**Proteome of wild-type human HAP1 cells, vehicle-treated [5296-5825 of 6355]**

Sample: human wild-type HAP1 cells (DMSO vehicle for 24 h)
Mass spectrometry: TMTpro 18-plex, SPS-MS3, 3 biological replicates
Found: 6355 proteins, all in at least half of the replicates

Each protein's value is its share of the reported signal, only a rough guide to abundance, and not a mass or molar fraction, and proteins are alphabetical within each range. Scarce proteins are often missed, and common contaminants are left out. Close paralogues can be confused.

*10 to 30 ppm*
symbol	protein
ABLIM1	Actin-binding LIM protein 1
ABRAXAS1	BRCA1-A complex subunit Abraxas 1
ACAD8	Isobutyryl-CoA dehydrogenase, mitochondrial
AEBP2	Zinc finger protein AEBP2
AGO1	Protein argonaute-1
AKAP10	A-kinase anchor protein 10, mitochondrial
AKTIP	AKT-interacting protein
ALG8	Dolichyl pyrophosphate Glc1Man9GlcNAc2 alpha-1,3-glucosyltransferase
ALKBH3	Alpha-ketoglutarate-dependent dioxygenase alkB homolog 3
AMDHD2	N-acetylglucosamine-6-phosphate deacetylase
AMMECR1/AMMECR1L	Nuclear protein AMMECR1
ANKRD46	Ankyrin repeat domain-containing protein 46
AP3M2	AP-3 complex subunit mu-2
AP4B1	AP-4 complex subunit beta-1
AP4E1	AP-4 complex subunit epsilon-1
APBA2/APBA1	Amyloid-beta A4 precursor protein-binding family A member 2
APBA3	Amyloid-beta A4 precursor protein-binding family A member 3
ARFGAP3	ADP-ribosylation factor GTPase-activating protein 3
ARFRP1	ADP-ribosylation factor-related protein 1
ARHGAP12	Rho GTPase-activating protein 12
ARHGAP21	Rho GTPase-activating protein 21
ARRB1	Beta-arrestin-1
ARVCF	Splicing regulator ARVCF
ASAP2	Arf-GAP with SH3 domain, ANK repeat and PH domain-containing protein 2
ASH1L	Histone-lysine N-methyltransferase ASH1L
ATAT1	Alpha-tubulin N-acetyltransferase 1
ATG2A	Autophagy-related protein 2 homolog A
ATPAF2	ATP synthase mitochondrial F1 complex assembly factor 2
ATXN3	Ataxin-3
ATXN7L3B	Ataxin-7-like protein 3B
AUTS2	Autism susceptibility gene 2 protein
AVL9	Late secretory pathway protein AVL9 homolog
BCL2L12	Bcl-2-like protein 12
BECN1	Beclin-1
BET1	BET1 homolog
BLOC1S3	Biogenesis of lysosome-related organelles complex 1 subunit 3
BLOC1S6	Biogenesis of lysosome-related organelles complex 1 subunit 6
BNIP2	BCL2/adenovirus E1B 19 kDa protein-interacting protein 2
BOD1	Biorientation of chromosomes in cell division protein 1
BORCS5	BLOC-1-related complex subunit 5
BRCA2	Breast cancer type 2 susceptibility protein
BRI3BP	BRI3-binding protein
BTBD2	BTB/POZ domain-containing protein 2
C11orf68	UPF0696 protein C11orf68
C19orf47	Uncharacterized protein C19orf47
C1orf174	UPF0688 protein C1orf174
C1orf50	Uncharacterized protein C1orf50
C2CD5	C2 domain-containing protein 5
C8orf82	UPF0598 protein C8orf82
CAMK4	Calcium/calmodulin-dependent protein kinase type IV
CAMLG	Guided entry of tail-anchored proteins factor CAMLG
CAVIN1	Caveolae-associated protein 1
CCDC71	Coiled-coil domain-containing protein 71
CCDC97	Coiled-coil domain-containing protein 97
CCNYL1	Cyclin-Y-like protein 1
CDC26	Anaphase-promoting complex subunit CDC26
CDC42BPA	Serine/threonine-protein kinase MRCK alpha
CDIPT	CDP-diacylglycerol--inositol 3-phosphatidyltransferase
CDK2AP1/CDK2AP2	Cyclin-dependent kinase 2-associated protein 1
CDK8/CDK19	Cyclin-dependent kinase 8
CDKN2C	Cyclin-dependent kinase 4 inhibitor C
CEBPZOS	Protein CEBPZOS
CENPM	Centromere protein M
CENPVL2/CENPVL3/CENPVL1	Centromere protein V-like protein 2
CEP164	Centrosomal protein of 164 kDa
CIAO2B	Cytosolic iron-sulfur assembly component 2B
CISD3	CDGSH iron-sulfur domain-containing protein 3, mitochondrial
CKS1B	Cyclin-dependent kinases regulatory subunit 1
CNNM3	Metal transporter CNNM3
COX20	Cytochrome c oxidase assembly protein COX20, mitochondrial
COX7A2L	Cytochrome c oxidase subunit 7A2-like, mitochondrial
CRADD	Death domain-containing protein CRADD
CRBN	Protein cereblon
CREB1	Cyclic AMP-responsive element-binding protein 1
CRELD1	Protein disulfide isomerase CRELD1
CRTC2	CREB-regulated transcription coactivator 2
CSNK1G1	Casein kinase I isoform gamma-1
CUX1	Protein CASP
CYB561	Transmembrane ascorbate-dependent reductase CYB561
CYBA	Cytochrome b-245 light chain
CYTH2/CYTH1/CYTH3	Cytohesin-2
DAB2IP	Disabled homolog 2-interacting protein
DENND11	DENN domain-containing protein 11
DENND5A	DENN domain-containing protein 5A
DENND6A	Protein DENND6A
DEPDC1B/DEPDC1	DEP domain-containing protein 1B
DERL1	Derlin-1
DESI2	Deubiquitinase DESI2
DGKA	Diacylglycerol kinase alpha
DGKH	Diacylglycerol kinase eta
DGKZ	Diacylglycerol kinase zeta
DHRS3	Short-chain dehydrogenase/reductase 3
DLGAP4	Disks large-associated protein 4
DNAJB5	DnaJ homolog subfamily B member 5
DNAJC1	DnaJ homolog subfamily C member 1
DNAJC30	DnaJ homolog subfamily C member 30, mitochondrial
DOCK11	Dedicator of cytokinesis protein 11
DOCK4	Dedicator of cytokinesis protein 4
DOCK6	Dedicator of cytokinesis protein 6
DOLPP1	Dolichyldiphosphatase 1
DONSON	Protein downstream neighbor of Son
DOP1B	Protein DOP1B
DPH7	Diphthine methyltransferase
DTD2	D-aminoacyl-tRNA deacylase 2
DTNB/DTNA	Dystrobrevin beta
DVL1/DVL1P1	Segment polarity protein dishevelled homolog DVL-1
DYNC2I1	Cytoplasmic dynein 2 intermediate chain 1
DYNC2LI1	Cytoplasmic dynein 2 light intermediate chain 1
EIF5A2	Eukaryotic translation initiation factor 5A-2
EME1	Structure-specific endonuclease subunit EME1
EPHA4	Ephrin type-A receptor 4
ERVK-25/ERVK-9/HERVK_113/…	Endogenous retrovirus group K member 25 Env polyprotein
FAM234A	Protein FAM234A
FBRS	Probable fibrosin-1
FBRSL1	Fibrosin-1-like protein
FBXL20	F-box/LRR-repeat protein 20
FBXO11	F-box only protein 11
FBXO38	F-box only protein 38
FDX1	Adrenodoxin, mitochondrial
FDX2	Ferredoxin-2, mitochondrial
FLVCR1	Choline/ethanolamine transporter FLVCR1
FPGT	Fucose-1-phosphate guanylyltransferase
GAB1	GRB2-associated-binding protein 1
GIT2	ARF GTPase-activating protein GIT2
GLRX	Glutaredoxin-1
GMEB1	Glucocorticoid modulatory element-binding protein 1
GMEB2	Glucocorticoid modulatory element-binding protein 2
GNG2	Guanine nucleotide-binding protein G(I)/G(S)/G(O) subunit gamma-2
GOLM2	Protein GOLM2
GPC1	Glypican-1
GPS2	G protein pathway suppressor 2
GSKIP	GSK3B-interacting protein
HDAC3	Histone deacetylase 3
HECTD4	Probable E3 ubiquitin-protein ligase HECTD4
HELZ	Probable helicase with zinc finger domain
HMBOX1	Homeobox-containing protein 1
HOMER1	Homer protein homolog 1
HOOK2	Protein Hook homolog 2
HPS3	BLOC-2 complex member HPS3
ICE2	Little elongation complex subunit 2
INO80	Chromatin-remodeling ATPase INO80
INPP1	Inositol polyphosphate 1-phosphatase
INPP5K/INPP5J	Inositol polyphosphate 5-phosphatase K
INTS15	Integrator complex subunit 15
IQSEC1	IQ motif and SEC7 domain-containing protein 1
ITM2B	Integral membrane protein 2B
ITPRIP	Inositol 1,4,5-trisphosphate receptor-interacting protein
JAG1	Protein jagged-1
KAT14	Cysteine-rich protein 2-binding protein
KCTD3	BTB/POZ domain-containing protein KCTD3
KDM5A	Lysine-specific demethylase 5A
KHDRBS3	KH domain-containing, RNA-binding, signal transduction-associated protein 3
KIAA0930	Uncharacterized protein KIAA0930
LAMTOR5	Ragulator complex protein LAMTOR5
LATS1	Serine/threonine-protein kinase LATS1
LCOR	Ligand-dependent corepressor
LGALS8	Galectin-8
LIN37	Protein lin-37 homolog
LMTK2	Serine/threonine-protein kinase LMTK2
LRRC20	Leucine-rich repeat-containing protein 20
LRRC8A	Volume-regulated anion channel subunit LRRC8A
LSM11	U7 snRNA-associated Sm-like protein LSm11
MAGI1	Membrane-associated guanylate kinase, WW and PDZ domain-containing protein 1
MAP2K5	Dual specificity mitogen-activated protein kinase kinase 5
MAPKAPK2	MAP kinase-activated protein kinase 2
MAPKAPK5	MAP kinase-activated protein kinase 5
MBOAT2	Membrane-bound glycerophospholipid O-acyltransferase 2
MCEE	Methylmalonyl-CoA epimerase, mitochondrial
MCRS1	Microspherule protein 1
MCUB	Calcium uniporter regulatory subunit MCUb, mitochondrial
MED13L	Mediator of RNA polymerase II transcription subunit 13-like
METAP1D	Methionine aminopeptidase 1D, mitochondrial
MEX3A	RNA-binding protein MEX3A
MFSD10	Major facilitator superfamily domain-containing protein 10
MGST3	Glutathione S-transferase 3, mitochondrial
MIB1	E3 ubiquitin-protein ligase MIB1
MICAL3	[F-actin]-monooxygenase MICAL3
MMS22L	Protein MMS22-like
MPP7	MAGUK p55 subfamily member 7
MRPL20	Large ribosomal subunit protein bL20m
MRPL55	Large ribosomal subunit protein mL55
MSL1	Male-specific lethal 1 homolog
MTERF1	Transcription termination factor 1, mitochondrial
MTFR1L	Mitochondrial fission regulator 1-like
MTMR3	Phosphatidylinositol-3,5-bisphosphate 3-phosphatase MTMR3
MUTYH	Adenine DNA glycosylase
MYORG	Myogenesis-regulating glycosidase
N4BP2	NEDD4-binding protein 2
NAB2	NGFI-A-binding protein 2
NABP2	SOSS complex subunit B1
NAGK	N-acetyl-D-glucosamine kinase
NAGLU	Alpha-N-acetylglucosaminidase
NAT14	Probable N-acetyltransferase 14
NAV1	Neuron navigator 1
NCBP2AS2	Protein NCBP2AS2
NCK2	Cytoplasmic protein NCK2
NCOA3	Nuclear receptor coactivator 3
NFATC1	Nuclear factor of activated T-cells, cytoplasmic 1
NFATC3	Nuclear factor of activated T-cells, cytoplasmic 3
NFIX/NFIA	Nuclear factor 1 X-type
NHSL3	NHS-like protein 3
NIT1	Deaminated glutathione amidase
NME3	Nucleoside diphosphate kinase 3
NME6	Nucleoside diphosphate kinase 6
NOL12	Nucleolar protein 12
NR2C2	Nuclear receptor subfamily 2 group C member 2
NR2C2AP	Nuclear receptor 2C2-associated protein
NRBF2	Nuclear receptor-binding factor 2
PACC1	Proton-activated chloride channel
PALB2	Partner and localizer of BRCA2
PALM3	Paralemmin-3
PBX2	Pre-B-cell leukemia transcription factor 2
PCBD1	Pterin-4-alpha-carbinolamine dehydratase
PCDHGC3	Protocadherin gamma-C3
PDZD8	PDZ domain-containing protein 8
PEX11B	Peroxisomal membrane protein 11B
PGM2L1	Glucose 1,6-bisphosphate synthase
PHC3	Polyhomeotic-like protein 3
PHF20L1	PHD finger protein 20-like protein 1
PIGG	GPI ethanolamine phosphate transferase 2, catalytic subunit
PIK3C2B	Phosphatidylinositol 4-phosphate 3-kinase C2 domain-containing subunit beta
PIK3CA	Phosphatidylinositol 4,5-bisphosphate 3-kinase catalytic subunit alpha isoform
PIKFYVE	1-phosphatidylinositol 3-phosphate 5-kinase
PJA1	E3 ubiquitin-protein ligase Praja-1
PKP2	Plakophilin-2
PLD2	Phospholipase D2
PLD3	5'-3' exonuclease PLD3
PLEKHF2	Pleckstrin homology domain-containing family F member 2
PLEKHG1	Pleckstrin homology domain-containing family G member 1
PLSCR1	Phospholipid scramblase 1
PNMA1	Paraneoplastic antigen Ma1
PNPLA8	Calcium-independent phospholipase A2-gamma
POLG2	DNA polymerase subunit gamma-2
POLR1H	DNA-directed RNA polymerase I subunit RPA12
POLR3K	DNA-directed RNA polymerase III subunit RPC10
PPM1E	Protein phosphatase 1E
PPP1CA	Serine/threonine-protein phosphatase PP1-alpha catalytic subunit
PPP1CC	Serine/threonine-protein phosphatase PP1-gamma catalytic subunit
PRDM2	PR domain zinc finger protein 2
PRKAA2	5'-AMP-activated protein kinase catalytic subunit alpha-2
PRKCE/PRKCH	Protein kinase C epsilon type
PRKD2	Serine/threonine-protein kinase D2
PRR12	Proline-rich protein 12
PRXL2B	Prostamide/prostaglandin F synthase
PTDSS2	Phosphatidylserine synthase 2
PTTG1IP	Pituitary tumor-transforming gene 1 protein-interacting protein
PUDP	Pseudouridine-5'-phosphatase
PXMP4	Peroxisomal membrane protein 4
R3HDM4	R3H domain-containing protein 4
RAB15	Ras-related protein Rab-15
RAB27A	Ras-related protein Rab-27A
RAB31	Ras-related protein Rab-31
RAB43	Ras-related protein Rab-43
RABL2B/RABL2A	Rab-like protein 2B
RADIL	Ras-associating and dilute domain-containing protein
RAPGEF1	Rap guanine nucleotide exchange factor 1
RBM38/RBM24	RNA-binding protein 38
RC3H1/RC3H2	Roquin-1
RCC1L	RCC1-like G exchanging factor-like protein
RCHY1	RING finger and CHY zinc finger domain-containing protein 1
RETREG3	Reticulophagy regulator 3
RFLNB	Refilin-B
RICTOR	Rapamycin-insensitive companion of mTOR
RING1	E3 ubiquitin-protein ligase RING1
RMI2	RecQ-mediated genome instability protein 2
RNF13	E3 ubiquitin-protein ligase RNF13
RNF135	E3 ubiquitin-protein ligase RNF135
RNF41	E3 ubiquitin-protein ligase NRDP1
RNPC3	RNA-binding region-containing protein 3
RP9	Retinitis pigmentosa 9 protein
RPP14	Ribonuclease P protein subunit p14
RPS6KB2	Ribosomal protein S6 kinase beta-2
RRAGD	Ras-related GTP-binding protein D
RTL8C/RTL8A/RTL8B	Retrotransposon Gag-like protein 8C
RTN2	Reticulon-2
RXRB	Retinoic acid receptor RXR-beta
SALL2	Sal-like protein 2
SAP130	Histone deacetylase complex subunit SAP130
SATB2	DNA-binding protein SATB2
SDF2	Stromal cell-derived factor 2
SDR39U1	Epimerase family protein SDR39U1
SENP1	Sentrin-specific protease 1
SENP6	Sentrin-specific protease 6
SESN2	Sestrin-2
SKI	Ski oncogene
SKIL	Ski-like protein
SLC17A5	Sialin
SLC30A7	Zinc transporter 7
SLC4A2	Anion exchange protein 2
SLC7A2	Cationic amino acid transporter 2
SMIM13	Small integral membrane protein 13
SNAPC5	snRNA-activating protein complex subunit 5
SNRPF	Small nuclear ribonucleoprotein F
SNX8	Sorting nexin-8
SOX6/SOX5	Transcription factor SOX-6
SPINT1	Kunitz-type protease inhibitor 1
SPTBN4	Spectrin beta chain, non-erythrocytic 4
SRC	Proto-oncogene tyrosine-protein kinase Src
SRR	Serine racemase
STBD1	Starch-binding domain-containing protein 1
STC2	Stanniocalcin-2
STK11IP	Serine/threonine-protein kinase 11-interacting protein
STX17	Syntaxin-17
STX6	Syntaxin-6
SUGCT	Succinyl-CoA:glutarate CoA-transferase
SYK	Tyrosine-protein kinase SYK
TAF8	Transcription initiation factor TFIID subunit 8
TANGO6	Transport and Golgi organization protein 6 homolog
TBL1X/TBL1Y	F-box-like/WD repeat-containing protein TBL1X
TBPL1	TATA box-binding protein-like 1
TDRD7	Tudor domain-containing protein 7
TECPR1	Tectonin beta-propeller repeat-containing protein 1
TES	Testin
TEX2	Testis-expressed protein 2
TFE3	Transcription factor E3
TGFB1	Transforming growth factor beta-1 proprotein
TIMM29	Mitochondrial import inner membrane translocase subunit Tim29
TLE5	TLE family member 5
TMEM106B	Transmembrane protein 106B
TMEM147	BOS complex subunit TMEM147
TMEM160	Transmembrane protein 160
TMEM181	Transmembrane protein 181
TMEM237	Transmembrane protein 237
TMEM65	Transmembrane protein 65
TNFAIP8	Tumor necrosis factor alpha-induced protein 8
TNFRSF10A	Tumor necrosis factor receptor superfamily member 10A
TP53I3	Quinone oxidoreductase PIG3
TPBG	Trophoblast glycoprotein
TPD52L1	Tumor protein D53
TRAPPC2B/TRAPPC2	Trafficking protein particle complex subunit 2B
TRMT10A	tRNA methyltransferase 10 homolog A
TRMT61B	tRNA (adenine(58)-N(1))-methyltransferase, mitochondrial
TRPM4	Transient receptor potential cation channel subfamily M member 4
TRPT1	tRNA 2'-phosphotransferase 1
TSEN15	tRNA-splicing endonuclease subunit Sen15
TSPYL1	Testis-specific Y-encoded-like protein 1
TTC38	Tetratricopeptide repeat protein 38
TTYH3	Protein tweety homolog 3
TUBE1	Tubulin epsilon chain
TUSC1	Tumor suppressor candidate gene 1 protein
TYW3	tRNA wybutosine-synthesizing protein 3 homolog
UBAC2	Ubiquitin-associated domain-containing protein 2
UBE2J1	Ubiquitin-conjugating enzyme E2 J1
UBN1	Ubinuclein-1
UEVLD	Ubiquitin-conjugating enzyme E2 variant 3
UNG	Uracil-DNA glycosylase
UQCC1	Ubiquinol-cytochrome c reductase complex assembly factor 1
UQCC6	Ubiquinol-cytochrome c reductase complex assembly factor 6
USF1	Upstream stimulatory factor 1
USP46/USP12	Ubiquitin carboxyl-terminal hydrolase 46
VMA21	Vacuolar ATPase assembly integral membrane protein VMA21
VPS37C	Vacuolar protein sorting-associated protein 37C
VTI1B	Vesicle transport through interaction with t-SNAREs homolog 1B
WASF3	Actin-binding protein WASF3
WDR35	WD repeat-containing protein 35
WDR83	WD repeat domain-containing protein 83
WEE1	Wee1-like protein kinase
YBX2	Y-box-binding protein 2
YIPF3	Protein YIPF3
ZBTB24	Zinc finger and BTB domain-containing protein 24
ZFAND2B	AN1-type zinc finger protein 2B
ZNF292	Zinc finger protein 292
ZNF316	Zinc finger protein 316
ZNF428	Zinc finger protein 428
ZRANB3	DNA annealing helicase and endonuclease ZRANB3

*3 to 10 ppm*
gene	protein
ACOT8	Acyl-coenzyme A thioesterase 8
ACSF3	Malonate--CoA ligase ACSF3, mitochondrial
ACTR5	Actin-related protein 5
AHDC1	Transcription factor Gibbin
ALDH1A3	Retinaldehyde dehydrogenase 3
ALG10/ALG10B	Dol-P-Glc:Glc(2)Man(9)GlcNAc(2)-PP-Dol alpha-1,2-glucosyltransferase
AMD1	S-adenosylmethionine decarboxylase proenzyme
ANGEL2	Protein angel homolog 2
ARMC7	Armadillo repeat-containing protein 7
ASNSD1	Asparagine synthetase domain-containing protein 1
ASTN2	Astrotactin-2
ATG13	Autophagy-related protein 13
ATP5MK	ATP synthase F(0) complex subunit k, mitochondrial
ATP7A/ATP7B	Copper-transporting ATPase 1
B4GALT1	Beta-1,4-galactosyltransferase 1
BARD1	BRCA1-associated RING domain protein 1
BORCS7	BLOC-1-related complex subunit 7
BRD9	Bromodomain-containing protein 9
C2orf69	Mitochondrial protein C2orf69
CASP2	Caspase-2
CCDC61	Centrosomal protein CCDC61
CCDC88C	Protein Daple
CCNT2	Cyclin-T2
CELSR2	Cadherin EGF LAG seven-pass G-type receptor 2
CENPI	Centromere protein I
CEP170B	Centrosomal protein of 170 kDa protein B
CEPT1	Choline/ethanolaminephosphotransferase 1
CERS5	Ceramide synthase 5
CGREF1	Cell growth regulator with EF hand domain protein 1
CIC	Protein capicua homolog
CMC2	COX assembly mitochondrial protein 2 homolog
CMTM4	CKLF-like MARVEL transmembrane domain-containing protein 4
COG8	Conserved oligomeric Golgi complex subunit 8
COPRS	Coordinator of PRMT5 and differentiation stimulator
CORO2A	Coronin-2A
CRCP	DNA-directed RNA polymerase III subunit RPC9
CRLF3	Cytokine receptor-like factor 3
CROCC2	Ciliary rootlet coiled-coil protein 2
CRTC3	CREB-regulated transcription coactivator 3
DBNDD1	Dysbindin domain-containing protein 1
DCUN1D4	DCN1-like protein 4
DCX/DCLK2	Neuronal migration protein doublecortin
DGUOK	Deoxyguanosine kinase, mitochondrial
EDARADD	Ectodysplasin-A receptor-associated adapter protein
ESRRA	Steroid hormone receptor ERR1
EVI5	Ecotropic viral integration site 5 protein homolog
EXO1	Exonuclease 1
FAM117B	Protein FAM117B
FAM32A	Protein FAM32A
FBXO33	F-box only protein 33
FRRS1	Ferric-chelate reductase 1
FZD6	Frizzled-6
GCAT	2-amino-3-ketobutyrate coenzyme A ligase, mitochondrial
GNAI1	Guanine nucleotide-binding protein G(i) subunit alpha-1
GRAMD1A	Protein Aster-A
HAAO	3-hydroxyanthranilate 3,4-dioxygenase
HAUS7	HAUS augmin-like complex subunit 7
HDHD3	Haloacid dehalogenase-like hydrolase domain-containing protein 3
HPS1	BLOC-3 complex member HPS1
HS6ST3/HS6ST2	Heparan-sulfate 6-O-sulfotransferase 3
HSP90AA4P	Putative heat shock protein HSP 90-alpha A4
HYCC1	Hyccin
IFT52	Intraflagellar transport protein 52 homolog
INPP5A	Inositol polyphosphate-5-phosphatase A
KANK2	KN motif and ankyrin repeat domain-containing protein 2
KANSL2	KAT8 regulatory NSL complex subunit 2
KAT5	Histone acetyltransferase KAT5
KATNAL1	Katanin p60 ATPase-containing subunit A-like 1
KBTBD8	Kelch repeat and BTB domain-containing protein 8
KIAA0586	Protein TALPID3
KIF16B	Kinesin-like protein KIF16B
KIF18A	Kinesin-like protein KIF18A
KLHL25	Kelch-like protein 25
KPNA5	Importin subunit alpha-6
LETMD1	LETM1 domain-containing protein 1
LIAS	Lipoyl synthase, mitochondrial
LLGL2	LLGL scribble cell polarity complex component 2
LPIN1	Phosphatidate phosphatase LPIN1
LPP	Lipoma-preferred partner
MAPK12	Mitogen-activated protein kinase 12
MCUR1	Mitochondrial calcium uniporter regulator 1
MED27	Mediator of RNA polymerase II transcription subunit 27
METTL8	tRNA N(3)-cytidine methyltransferase METTL8, mitochondrial
MGAT2	Alpha-1,6-mannosyl-glycoprotein 2-beta-N-acetylglucosaminyltransferase
Mgu	Uroporphyrinogen-III synthase
MLXIP	MLX-interacting protein
MOB2	MOB kinase activator 2
MOCS2	Molybdopterin synthase sulfur carrier subunit
MRM1	rRNA methyltransferase 1, mitochondrial
MRPS18C	Small ribosomal subunit protein bS18m
MTSS2	Protein MTSS 2
MVB12B	Multivesicular body subunit 12B
NID1	Nidogen-1
NSUN4	5-cytosine rRNA methyltransferase NSUN4
NUDT6	Nucleoside diphosphate-linked moiety X motif 6
PACS1	Phosphofurin acidic cluster sorting protein 1
PC	Pyruvate carboxylase, mitochondrial
PCCA	Propionyl-CoA carboxylase alpha chain, mitochondrial
PCGF3	Polycomb group RING finger protein 3
PCNT	Pericentrin
PEAK1	Inactive tyrosine-protein kinase PEAK1
PFKFB3	6-phosphofructo-2-kinase/fructose-2,6-bisphosphatase 3
PIGA	Phosphatidylinositol N-acetylglucosaminyltransferase subunit A
PIK3R2	Phosphatidylinositol 3-kinase regulatory subunit beta
PLD6	Mitochondrial cardiolipin hydrolase
PNKD	Probable thioesterase PNKD
POLR1F	DNA-directed RNA polymerase I subunit RPA43
PPM1L	Protein phosphatase 1L
PPP3CC	Serine/threonine-protein phosphatase 2B catalytic subunit gamma isoform
PPT2	Lysosomal thioesterase PPT2
PTPRU	Receptor-type tyrosine-protein phosphatase U
PWWP2A	PWWP domain-containing protein 2A
RAB3IP	Rab-3A-interacting protein
RAB6D/RAB6C	Ras-related protein Rab-6D
RABEPK	Rab9 effector protein with kelch motifs
RANBP10	Ran-binding protein 10
RASSF7	Ras association domain-containing protein 7
RBKS	Ribokinase
RNF141	RING finger protein 141
SC5D	Lathosterol oxidase
SCLT1	Sodium channel and clathrin linker 1
SDHAF3	Succinate dehydrogenase assembly factor 3, mitochondrial
SGSM3	Small G protein signaling modulator 3
SIX4	Homeobox protein SIX4
SLC30A6	Zinc transporter 6
SMARCD3	SWI/SNF-related matrix-associated actin-dependent regulator of chromatin subfamily D member 3
SMG9	Nonsense-mediated mRNA decay factor SMG9
SNTA1	Alpha-1-syntrophin
SNX24	Sorting nexin-24
SOS2/SOS1	Son of sevenless homolog 2
SP4	Transcription factor Sp4
SPIRE1	Protein spire homolog 1
SRXN1	Sulfiredoxin-1
STK11	Serine/threonine-protein kinase STK11
STK3	Serine/threonine-protein kinase 3
STK32C	Serine/threonine-protein kinase 32C
SUSD5	Sushi domain-containing protein 5
TAP2	Antigen peptide transporter 2
TBX1/TBX10	T-box transcription factor TBX1
TEAD1	Transcriptional enhancer factor TEF-1
TIGD1	Tigger transposable element-derived protein 1
TMEM128	Transmembrane protein 128
TMEM14C	Transmembrane protein 14C
TMEM259	Membralin
TMEM41A	Transmembrane protein 41A
TOR1B	Torsin-1B
TRIM2	Tripartite motif-containing protein 2
TSEN54	tRNA-splicing endonuclease subunit Sen54
TSR2	Pre-rRNA-processing protein TSR2 homolog
TTC12	Tetratricopeptide repeat protein 12
UBC/UBB	Polyubiquitin-C
UBE2B	Ubiquitin-conjugating enzyme E2 B
UBE2W	Ubiquitin-conjugating enzyme E2 W
UPF3A	Regulator of nonsense transcripts 3A
URGCP	Up-regulator of cell proliferation
USP38	Ubiquitin carboxyl-terminal hydrolase 38
USP40	Ubiquitin carboxyl-terminal hydrolase 40
WBP2	WW domain-binding protein 2
WDR47	WD repeat-containing protein 47
WIPI2	WD repeat domain phosphoinositide-interacting protein 2
ZBTB11	Zinc finger and BTB domain-containing protein 11
ZNF131	Zinc finger protein 131
ZNF460	Zinc finger protein 460
ZNF711	Zinc finger protein 711
ZNF740	Zinc finger protein 740